== Polar metabolites in human glioblastoma cells after 4 hours of creatine kinase inhibitor versus untreated ==

Cultured human glioblastoma cells were treated for 4 hours with a covalent creatine kinase inhibitor or left untreated. Their methanol-extracted polar metabolites were then compared by HILIC mass spectrometry. Creatine kinase makes phosphocreatine, which buffers ATP, and the study ties its inhibition to changes in glutathione metabolism.

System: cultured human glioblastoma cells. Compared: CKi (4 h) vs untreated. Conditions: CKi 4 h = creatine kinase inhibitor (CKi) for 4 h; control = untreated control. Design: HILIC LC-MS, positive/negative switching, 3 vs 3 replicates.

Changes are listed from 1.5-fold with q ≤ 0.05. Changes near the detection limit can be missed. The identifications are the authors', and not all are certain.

Of 152 compounds compared, 1 was higher and none lower in “CKi 4 h” than in “control”.

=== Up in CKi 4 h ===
* 6-Phosphogluconic acid: 6.4-fold

At this time point, 6-phosphogluconic acid rises clearly, about 6-fold. This compound is an intermediate of the oxidative pentose phosphate pathway, the main source of NADPH for keeping glutathione reduced.